# Tmem129 Protein LOC688176, Rattus norvegicus [B1WBR6]

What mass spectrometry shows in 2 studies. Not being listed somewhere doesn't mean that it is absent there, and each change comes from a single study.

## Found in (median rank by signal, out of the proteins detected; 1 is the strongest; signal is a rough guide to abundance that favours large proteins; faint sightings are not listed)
- heart [no. 3700 of 6700 (1 study)]

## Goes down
- 3 days of differentiation vs undifferentiated myoblasts [membrane-enriched fraction of rat L6 myoblast cell line differentiated into myotubes]: 1.5x (n=3)
- 7-day myotubes vs undifferentiated myoblasts [membrane-enriched fraction of rat L6 myoblast cell line differentiated into myotubes]: 1.8x (n=3)